# Homo sapiens MEIS2 Homeobox protein Meis2 [O14770]

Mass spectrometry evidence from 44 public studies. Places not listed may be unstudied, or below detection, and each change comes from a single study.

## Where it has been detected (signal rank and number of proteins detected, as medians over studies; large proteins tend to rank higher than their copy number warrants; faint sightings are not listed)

pluripotent stem cell-derived neurons; #890 of 4100 (1 study)
SU-DIPGXIII cells; #1100 of 2600 (1 study)
cortical neurons; #1300 of 2200 (1 study)
SK-N-BE(2) cells; #2400 of 5600 (1 study)
iPSC-derived myoblasts; #2500 of 5700 (1 study)
cortical organoids; #2100 of 3400 (1 study)
SK-N-BE(2) cells (Homo sapiens with Human alphaherpesvirus 3); #2800 of 5600 (1 study)
SH-SY5Y cells; #3300 of 7500 (7 studies, 1900 to 5100)
cardiac organoids; #2400 of 3900 (1 study)
iPSC-derived podocytes; #2400 of 3400 (1 study)
cancer-associated fibroblasts; #3300 of 6400 (1 study)
AML cells; #3200 of 5700 (1 study)
fibroblasts (Homo sapiens with Human betaherpesvirus 5); #3800 of 6900 (1 study)
HEK293T cells; #4400 of 8100 (2 studies, 2800 to 5900)
HFFF-TERT fibroblasts (Homo sapiens with human cytomegalovirus); #4200 of 7300 (1 study)
K562 cells; #4100 of 6900 (1 study)
fibroblasts; #4200 of 7000 (2 studies, 3400 to 5000)
iPSC-derived cardiomyocytes; #4100 of 6500 (3 studies, 1600 to 7100)
iPSC-derived retinal pigment epithelium; #4500 of 7600 (1 study)
skin tumor; #4400 of 6500 (1 study)
BE(2)-C cells; #4700 of 7400 (1 study)
cerebral organoids; #4500 of 6800 (2 studies, 4000 to 5000)
BT-20 cells; #5000 of 8100 (1 study)
neural progenitor cells; #4800 of 7500 (2 studies, 4300 to 5300)
iPSC-derived dopaminergic neurons; #5300 of 8800 (1 study)
OVCAR-3 cells; #4900 of 7300 (1 study)
fibroblasts (Homo sapiens with Murine respirovirus); #4900 of 7300 (1 study)
KCNR cells; #5400 of 8700 (1 study)
HaCaT cells; #5600 of 8400 (1 study)
HEK293 cells; #5700 of 8400 (2 studies, 5500 to 5900)
Mast97 cells; #6100 of 8700 (1 study)

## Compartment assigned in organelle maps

nucleus; NCI-H1975 cells, NCI-H2009 cells

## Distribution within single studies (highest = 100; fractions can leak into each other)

HCC1937 cells 100, MDA-MB-468 cells 86, MDA-MB-453 cells 84, SUM185PE cells 60, down to HCC1599 cells 37
HPB-ALL cells 100, RPMI-8402 cells 74, MN-60 cells 56, PEER cells 55, down to HAL-01 cells 9
SK-N-AS cells 100, HEK293T cells 35, CAL-33 cells 13, Jurkat cells 5

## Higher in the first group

neurons vs neural progenitor cells — cortical neurons differentiated from human induced pluripotent stem cells vs neural progenitor cells differentiated from human induced pluripotent stem cells — 4.9x (n=6)
embryoid bodies vs iPSCs — embryoid bodies differentiated from human hi12 iPSCs vs human hi12 induced pluripotent stem cells — 4.2x (n=3)
HSV-1 (MOI 1, 5 days) vs mock infection — human iPSC-derived (KOLF2.1J) neurons differentiated for 21 days — 2.5x (n=3)
differentiation time point 10 vs time point 1 — human iPSC-derived patterned motor neurons — 10x (n=2)
neural progenitor cells vs pluripotent stem cells — neural progenitor cells differentiated from human induced pluripotent stem cells vs human induced pluripotent stem cells — quantified only in NPC (n=6)
differentiated vs undifferentiated, wild type — human SH-SY5Y neuroblastoma cells — 1.7x (n=3)
heterozygous USP7 knockout vs wild type, undifferentiated — human SH-SY5Y neuroblastoma cells — 2x (n=3)

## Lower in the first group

triciribine (6 h) vs DMSO (6 h) — human ALL-SIL T-cell acute lymphoblastic leukemia cells — 1.3x (n=4)
wheldone (1 µM, 24 h) vs DMSO — human OV81.2 ovarian cancer cells — 2.6x (n=3)